**CETN2 – Centrin 2 in Macaca fascicularis**

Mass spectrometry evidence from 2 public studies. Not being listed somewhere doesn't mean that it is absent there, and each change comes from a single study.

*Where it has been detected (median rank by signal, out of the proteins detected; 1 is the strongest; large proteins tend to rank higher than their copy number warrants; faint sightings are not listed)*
- cerebral cortex — #2900 of 5300 (1 study)
- spinal cord — #3000 of 5200 (1 study)

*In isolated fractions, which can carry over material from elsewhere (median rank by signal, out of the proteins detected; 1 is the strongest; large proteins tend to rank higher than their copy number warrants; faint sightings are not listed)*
- cerebral cortex, synaptosomes — #2000 of 7900 (1 study)